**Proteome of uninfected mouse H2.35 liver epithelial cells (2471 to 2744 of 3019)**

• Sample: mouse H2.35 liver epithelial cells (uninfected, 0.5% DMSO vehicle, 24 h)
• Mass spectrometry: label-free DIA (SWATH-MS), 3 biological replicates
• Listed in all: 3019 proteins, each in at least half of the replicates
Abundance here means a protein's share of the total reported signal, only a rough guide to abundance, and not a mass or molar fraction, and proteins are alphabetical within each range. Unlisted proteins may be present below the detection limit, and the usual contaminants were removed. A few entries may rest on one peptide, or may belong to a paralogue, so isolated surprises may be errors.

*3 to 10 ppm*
gene,accession,description
Abcb10,Q9JI39,"ATP-binding cassette sub-family B member 10, mitochondrial"
Abcb6,Q9DC29,ATP-binding cassette sub-family B member 6
Abcc1,O35379,Multidrug resistance-associated protein 1
Abcd1,P48410,ATP-binding cassette sub-family D member 1
Aff4,Q9ESC8,AF4/FMR2 family member 4
Aida,Q8C4Q6,"Axin interactor, dorsalization-associated protein"
Alg1,Q921Q3,Chitobiosyldiphosphodolichol beta-mannosyltransferase
Alg2,Q9DBE8,"Alpha-1,3/1,6-mannosyltransferase ALG2"
Ankmy2,Q3TPE9,Ankyrin repeat and MYND domain-containing protein 2
Ankrd40,Q5SUE8,Ankyrin repeat domain-containing protein 40
Ap1ar,E9PYF7,AP1AR
Aplf,Q9D842,Aprataxin and PNK-like factor
Appl1,Q8K3H0,DCC-interacting protein 13-alpha
Arfgef1,G3X9K3,Brefeldin A-inhibited guanine nucleotide-exchange protein 1
Arhgap10,Q6Y5D8,Rho GTPase-activating protein 10
Arl6,O88848,ADP-ribosylation factor-like protein 6
Armt1,A6H630,Damage-control phosphatase ARMT1
Arvcf,P98203,Splicing regulator ARVCF
Asrgl1,Q8C0M9,Isoaspartyl peptidase/L-asparaginase
Atp5pf,P97450,"ATP synthase peripheral stalk subunit F6, mitochondrial"
Atp6v0a2,P15920,V-type proton ATPase 116 kDa subunit a 2
Atp6v1f,Q9D1K2,V-type proton ATPase subunit F
Aurkb,O70126,Aurora kinase B
Avl9,Q80U56,Late secretory pathway protein AVL9 homolog
Bcr,Q6PAJ1,Breakpoint cluster region protein
Bcs1l,Q9CZP5,Mitochondrial chaperone BCS1
Blmh,Q8R016,Bleomycin hydrolase
Brap,Q99MP8,BRCA1-associated protein
Brd1,G5E8P1,Bromodomain-containing protein 1
Bsdc1,Q80Y55,BSD domain-containing protein 1
Ccdc134,Q8C7V8,Coiled-coil domain-containing protein 134
Ccdc51,Q3URS9,Mitochondrial potassium channel
Cd14,P10810,Monocyte differentiation antigen CD14
Cdc16,Q8R349,Cell division cycle protein 16 homolog
Cdk12,Q14AX6,Cyclin-dependent kinase 12
Cdk13,Q69ZA1,Cyclin-dependent kinase 13
Cdk18,Q04899,Cyclin-dependent kinase 18
Chmp4c,Q9D7F7,Charged multivesicular body protein 4c
Ciao2a,Q9DCL2,Cytosolic iron-sulfur assembly component 2A
Clptm1l,Q8BXA5,Lipid scramblase CLPTM1L
Cnnm3,Q32NY4,Metal transporter CNNM3
Cnot8,Q9D8X5,CCR4-NOT transcription complex subunit 8
Cops7a,Q9CZ04,COP9 signalosome complex subunit 7a
Cox17,P56394,Cytochrome c oxidase copper chaperone
Crtc1,Q68ED7,CREB-regulated transcription coactivator 1
Csrp3,P50462,Cysteine and glycine-rich protein 3
Ctps2,P70303,CTP synthase 2
Ctu1,Q99J10,Cytoplasmic tRNA 2-thiolation protein 1
Dcaf5,Q80T85,DDB1- and CUL4-associated factor 5
Ddx49,Q4FZF3,Probable ATP-dependent RNA helicase DDX49
Dhodh,O35435,"Dihydroorotate dehydrogenase (quinone), mitochondrial"
Dhps,Q3TXU5,Deoxyhypusine synthase
Dhrsx,Q8VBZ0,Polyprenol dehydrogenase
Dnttip1,Q99LB0,Deoxynucleotidyltransferase terminal-interacting protein 1
Dph2,Q9CR25,2-(3-amino-3-carboxypropyl)histidine synthase subunit 2
Dtl,Q3TLR7,Denticleless protein homolog
Dtx3l,Q3UIR3,E3 ubiquitin-protein ligase DTX3L
Eef1akmt2,Q9D853,EEF1A lysine methyltransferase 2
Eif4ebp1,Q60876,Eukaryotic translation initiation factor 4E-binding protein 1
Elmo1,Q8BPU7,Engulfment and cell motility protein 1
Endod1,Q8C522,Endonuclease domain-containing 1 protein
Ergic2,Q9CR89,Endoplasmic reticulum-Golgi intermediate compartment protein 2
Exosc2,Q8VBV3,Exosome complex component RRP4
Fam241a,Q9CZL2,Uncharacterized protein FAM241A
Fblim1,Q71FD7,Filamin-binding LIM protein 1
Fbxo38,Q8BMI0,F-box only protein 38
Fbxo4,Q8CHQ0,F-box only protein 4
Fhip2a,Q8CDM8,FHF complex subunit HOOK interacting protein 2A
Fiz1,Q9WTJ4,Flt3-interacting zinc finger protein 1
Fth1,P09528,Ferritin heavy chain
Fuca1,Q99LJ1,Tissue alpha-L-fucosidase
Gabpb2,P81069,GA-binding protein subunit beta-2
Gemin2,Q9CQQ4,Gem-associated protein 2
Glt8d1,Q6NSU3,Glycosyltransferase 8 domain-containing protein 1
Gmeb2,P58929,Glucocorticoid modulatory element-binding protein 2
Gmip,Q6PGG2,GEM-interacting protein
Gnb1,P62874,Guanine nucleotide-binding protein G(I)/G(S)/G(T) subunit beta-1
Gnpda1,O88958,Glucosamine-6-phosphate deaminase 1
Golga7,Q91W53,Golgin subfamily A member 7
Gpat4,Q8K2C8,Glycerol-3-phosphate acyltransferase 4
Gpc1,Q9QZF2,Glypican-1
Gtf3c4,Q8BMQ2,General transcription factor 3C polypeptide 4
H2-D1,P01900,"H-2 class I histocompatibility antigen, D-D alpha chain"
Haus2,Q9CQS9,HAUS augmin-like complex subunit 2
Haus4,Q8BFT2,HAUS augmin-like complex subunit 4
Haus8,Q99L00,HAUS augmin-like complex subunit 8
Hdhd5,Q91WM2,Haloacid dehalogenase-like hydrolase domain-containing 5
Hikeshi,Q9DD02,Protein Hikeshi
Hmg20a,Q9DC33,High mobility group protein 20A
Homer3,Q99JP6,Homer protein homolog 3
Hpdl,Q8K248,4-hydroxyphenylpyruvate dioxygenase-like protein
Hsd17b11,Q9EQ06,Estradiol 17-beta-dehydrogenase 11
Hspbp1,Q99P31,Hsp70-binding protein 1
Hyi,Q8R1F5,Putative hydroxypyruvate isomerase
Iap,P03975,IgE-binding protein
Imp4,Q8VHZ7,U3 small nucleolar ribonucleoprotein protein IMP4
Ints14,Q8R3P6,Integrator complex subunit 14
Ints2,Q80UK8,Integrator complex subunit 2
Jagn1,Q5XKN4,Protein jagunal homolog 1
Kdelr3,Q8R1L4,ER lumen protein-retaining receptor 3
Kiaa2013,Q91X21,Uncharacterized protein KIAA2013
Kif22,Q3V300,Kinesin-like protein KIF22
Kifc5b,E9PUA5,Kinesin-like protein
Kpna1,Q60960,Importin subunit alpha-5
Kyat3,Q71RI9,Kynurenine--oxoglutarate transaminase 3
Ldlrap1,Q8C142,Low density lipoprotein receptor adapter protein 1
Lgals2,Q9CQW5,Galectin-2
Lpcat1,Q3TFD2,Lysophosphatidylcholine acyltransferase 1
Lrrc41,Q8K1C9,Leucine-rich repeat-containing protein 41
Lrrc8a,Q80WG5,Volume-regulated anion channel subunit LRRC8A
Lsm1,Q8VC85,U6 snRNA-associated Sm-like protein LSm1
Macrod1,Q922B1,ADP-ribose glycohydrolase MACROD1
Map2k4,P47809,Dual specificity mitogen-activated protein kinase kinase 4
Map3k20,Q9ESL4,Mitogen-activated protein kinase kinase kinase 20
Mboat7,Q8CHK3,Membrane-bound acylglycerophosphatidylinositol O-acyltransferase MBOAT7
Med1,Q925J9,Mediator of RNA polymerase II transcription subunit 1
Med27,Q9DB40,Mediator of RNA polymerase II transcription subunit 27
Med30,Q9CQI9,Mediator of RNA polymerase II transcription subunit 30
Mettl2,Q8BMK1,tRNA N(3)-cytidine methyltransferase METTL2
Mfn1,Q811U4,Mitofusin-1
Mgat2,Q921V5,"Alpha-1,6-mannosyl-glycoprotein 2-beta-N-acetylglucosaminyltransferase"
Mis12,Q9CY25,Protein MIS12 homolog
Mkrn2,Q9ERV1,E3 ubiquitin-protein ligase makorin-2
Mllt1,Q9ERL0,Btk-PH-domain binding protein
Morc3,F7BJB9,MORC family CW-type zinc finger protein 3
Mphosph6,Q9D1Q1,M-phase phosphoprotein 6
Mrpl13,Q9D1P0,Large ribosomal subunit protein uL13m
Mrpl52,Q9D0Y8,Large ribosomal subunit protein mL52
Mrps18c,Q8R2L5,Small ribosomal subunit protein bS18m
Mtmr6,Q8VE11,"Phosphatidylinositol-3,5-bisphosphate 3-phosphatase MTMR6"
Mtmr9,Q9Z2D0,Myotubularin-related protein 9
Mtnd5,P03921,NADH-ubiquinone oxidoreductase chain 5
Mtr,A6H5Y3,Methionine synthase
Nanp,Q9CPT3,N-acylneuraminate-9-phosphatase
Nasp,B1AU75,Nuclear autoantigenic sperm protein
Nbeal1,E9PYP2,Neurobeachin-like 1
Ncdn,Q9Z0E0,Neurochondrin
Nedd1,P33215,Protein NEDD1
Nfyc,P70353,Nuclear transcription factor Y subunit gamma
Nhsl3,A2A7S8,NHS-like protein 3
Nit2,Q9JHW2,Omega-amidase NIT2
Nle1,Q8VEJ4,Notchless protein homolog 1
Nob1,Q8BW10,RNA-binding protein NOB1
Nol12,Q8BG17,Nucleolar protein 12
Nop53,Q8BK35,Ribosome biogenesis protein NOP53
Nr2f6,P43136,Nuclear receptor subfamily 2 group F member 6
Nrde2,Q80XC6,Nuclear exosome regulator NRDE2
Nsd2,Q8BVE8,Histone-lysine N-methyltransferase NSD2
Nsun5,Q8K4F6,28S rRNA (cytosine-C(5))-methyltransferase
Nudt9,Q8BVU5,"ADP-ribose pyrophosphatase, mitochondrial"
Odr4,Q4PJX1,Protein odr-4 homolog
Orc3,Q9JK30,Origin recognition complex subunit 3
Orc4,O88708,Origin recognition complex subunit 4
Osgep,Q8BWU5,tRNA N6-adenosine threonylcarbamoyltransferase
Ostm1,Q8BGT0,Osteopetrosis-associated transmembrane protein 1
Pam16,Q9CQV1,Mitochondrial import inner membrane translocase subunit TIM16
Parp2,O88554,Poly [ADP-ribose] polymerase 2
Paxbp1,P58501,PAX3- and PAX7-binding protein 1
Pex1,Q5BL07,Peroxisomal ATPase PEX1
Pex13,Q9D0K1,Peroxisomal membrane protein PEX13
Pik3r2,O08908,Phosphatidylinositol 3-kinase regulatory subunit beta
Pip4k2b,Q80XI4,Phosphatidylinositol 5-phosphate 4-kinase type-2 beta
Plpp6,Q9D4F2,Polyisoprenoid diphosphate/phosphate phosphohydrolase PLPP6
Pml,Q60953,Protein PML
Poglut3,G5E897,Protein O-glucosyltransferase 3
Polr1a,O35134,DNA-directed RNA polymerase I subunit RPA1
Ppcs,Q8VDG5,Phosphopantothenate--cysteine ligase
Ppt1,O88531,Palmitoyl-protein thioesterase 1
Pptc7,Q6NVE9,Protein phosphatase PTC7 homolog
Prkcd,P28867,Protein kinase C delta type
Prkrip1,Q9CWV6,PRKR-interacting protein 1
Prmt5,Q8CIG8,Protein arginine N-methyltransferase 5
Psmb10,O35955,Proteasome subunit beta type-10
Ptgr3,Q8BGC4,Prostaglandin reductase-3
Q922M7,Q922M7,Ashwin
Rab11fip5,A0A0N4SW73,Rab11 family-interacting protein 5
Rab22a,P35285,Ras-related protein Rab-22A
Rab3d,P35276,Ras-related protein Rab-3D
Rap2b,P61226,Ras-related protein Rap-2b
Rcn1,Q05186,Reticulocalbin-1
Retreg3,Q9CQV4,Reticulophagy regulator 3
Rex1bd,Q9CYZ6,Required for excision 1-B domain-containing protein
Rhbdd1,Q8BHC7,Rhomboid-related protein 4
Rigi,Q6Q899,Antiviral innate immune response receptor RIG-I
Ring1,O35730,E3 ubiquitin-protein ligase RING1
Rmnd5a,Q80YQ8,E3 ubiquitin-protein ligase RMND5A
Rraga,Q80X95,Ras-related GTP-binding protein A
Rtf2,Q99K95,Replication termination factor 2
Sarg,Q8BI29,Specifically androgen-regulated gene protein
Scaf1,Q5U4C3,"Splicing factor, arginine/serine-rich 19"
Scfd2,Q8BTY8,Sec1 family domain-containing protein 2
Sema3c,Q62181,Semaphorin-3C
Sestd1,Q80UK0,SEC14 domain and spectrin repeat-containing protein 1
Setd7,Q8VHL1,Histone-lysine N-methyltransferase SETD7
Shcbp1,Q9Z179,SHC SH2 domain-binding protein 1
Shtn1,Q8K2Q9,Shootin-1
Sigmar1,O55242,Sigma non-opioid intracellular receptor 1
Sipa1l3,G3X9J0,Signal-induced proliferation-associated 1-like protein 3
Slc29a1,Q9JIM1,Equilibrative nucleoside transporter 1
Slc33a1,Q99J27,Acetyl-coenzyme A transporter 1
Slc7a6os,Q7TPE5,Probable RNA polymerase II nuclear localization protein SLC7A6OS
Smad3,Q8BUN5,Mothers against decapentaplegic homolog 3
Smg1,Q8BKX6,Serine/threonine-protein kinase SMG1
Smg8,Q8VE18,Nonsense-mediated mRNA decay factor SMG8
Smn1,P97801,Survival motor neuron protein
Sntb2,Q61235,Beta-2-syntrophin
Spart,Q8R1X6,Spartin
Spty2d1,Q68FG3,Protein SPT2 homolog
Sqstm1,Q64337,Sequestosome-1
Srfbp1,Q9CZ91,Serum response factor-binding protein 1
Stat5a,P42230,Signal transducer and activator of transcription 5A
Stat5b,P42232,Signal transducer and activator of transcription 5B
Stk38l,Q7TSE6,Serine/threonine-protein kinase 38-like
Ston1,Q8CDJ8,Stonin-1
Strn,O55106,Striatin
Strn4,P58404,Striatin-4
Surf2,P09926,Surfeit locus protein 2
Syf2,Q9D198,Pre-mRNA-splicing factor SYF2
Syngr1,O55100,Synaptogyrin-1
Taf10,Q8K0H5,Transcription initiation factor TFIID subunit 10
Taok2,Q6ZQ29,Serine/threonine-protein kinase TAO2
Tbc1d17,Q8BYH7,TBC1 domain family member 17
Tbcel,Q8C5W3,Tubulin-specific chaperone cofactor E-like protein
Tcf20,Q9EPQ8,Transcription factor 20
Tdrd3,Q91W18,Tudor domain-containing protein 3
Terf2ip,Q91VL8,Telomeric repeat-binding factor 2-interacting protein 1
Timm29,Q8BGX2,Mitochondrial import inner membrane translocase subunit Tim29
Tmed1,Q3V009,Transmembrane emp24 domain-containing protein 1
Tmem120a,Q8C1E7,Transmembrane protein 120A
Tmf1,B9EKI3,TATA element modulatory factor
Tmx4,Q8C0L0,Thioredoxin-related transmembrane protein 4
Tnfrsf10b,Q9QZM4,Tumor necrosis factor receptor superfamily member 10B
Tomm7,Q9D173,Mitochondrial import receptor subunit TOM7 homolog
Topbp1,Q6ZQF0,DNA topoisomerase 2-binding protein 1
Traf2,P39429,TNF receptor-associated factor 2
Tram1,Q91V04,Translocating chain-associated membrane protein 1
Trappc10,Q3TLI0,Trafficking protein particle complex subunit 10
Trappc12,Q8K2L8,Trafficking protein particle complex subunit 12
Trmt61a,Q80XC2,tRNA (adenine(58)-N(1))-methyltransferase catalytic subunit TRMT61A
Trub1,Q8C0D0,Pseudouridylate synthase TRUB1
Tsr3,Q5HZH2,18S rRNA aminocarboxypropyltransferase
Twf2,Q9Z0P5,Twinfilin-2
Txnip,Q8BG60,Thioredoxin-interacting protein
Uqcc3,Q8K2T4,Ubiquinol-cytochrome-c reductase complex assembly factor 3
Uxt,Q9WTZ0,Protein UXT
Vma12,Q5SYH2,Vacuolar ATPase assembly protein VMA12
Vps41,Q5KU39,Vacuolar protein sorting-associated protein 41 homolog
Vrk3,Q8K3G5,Serine/threonine-protein kinase VRK3
Wdfy1,E9Q4P1,WD repeat and FYVE domain-containing protein 1
Wdr43,Q6ZQL4,WD repeat-containing protein 43
Wdr48,Q8BH57,WD repeat-containing protein 48
Yeats4,Q9CR11,YEATS domain-containing protein 4
Yy1,Q00899,Transcriptional repressor protein YY1
Zc3h14,Q8BJ05,Zinc finger CCCH domain-containing protein 14
Zfp36l2,P23949,mRNA decay activator protein ZFP36L2
Zmiz1,Q6P1E1,Zinc finger MIZ domain-containing protein 1
Znf771,Q8BJ90,Zinc finger protein 771
Zswim8,Q3UHH1,Zinc finger SWIM domain-containing protein 8

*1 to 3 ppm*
gene,protein_id,protein
B4galnt1,Q09200,"Beta-1,4 N-acetylgalactosaminyltransferase 1"
Cdkal1,Q91WE6,Threonylcarbamoyladenosine tRNA methylthiotransferase
Dnajc24,Q91ZF0,DnaJ homolog subfamily C member 24
Ebag9,Q9D0V7,Receptor-binding cancer antigen expressed on SiSo cells
Eipr1,Q8K0G5,EARP and GARP complex-interacting protein 1
Frmd8,Q3UFK8,FERM domain-containing protein 8
Glrx,Q9QUH0,Glutaredoxin-1
Mkln1,O89050,Muskelin
mt-Nd2,P03893,NADH-ubiquinone oxidoreductase chain 2
Myo19,Q5SV80,Unconventional myosin-XIX
Ncbp2,Q9CQ49,Nuclear cap-binding protein subunit 2
Nradd,Q8CJ26,Death domain-containing membrane protein NRADD
Plcd3,Q8K2J0,"1-phosphatidylinositol 4,5-bisphosphate phosphodiesterase delta-3"
Q9D7E4,Q9D7E4,UPF0449 protein C19orf25 homolog
Rasa3,Q60790,Ras GTPase-activating protein 3
Ten1,Q9D7K2,CST complex subunit TEN1